== Haloferax volcanii HVO_2448 probable oxidoreductase (aldo-keto reductase family protein) ==

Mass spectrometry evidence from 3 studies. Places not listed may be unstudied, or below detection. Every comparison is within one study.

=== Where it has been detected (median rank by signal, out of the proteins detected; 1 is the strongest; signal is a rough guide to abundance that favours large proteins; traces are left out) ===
• cultured cells — rank 740 of 2100 (2 studies, 330 to 1100)

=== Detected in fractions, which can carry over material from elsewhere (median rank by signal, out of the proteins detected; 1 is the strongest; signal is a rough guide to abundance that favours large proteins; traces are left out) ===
• cultured cells, membranes — rank 240 of 2200 (1 study)
• cultured cells, soluble fraction — rank 670 of 2200 (1 study)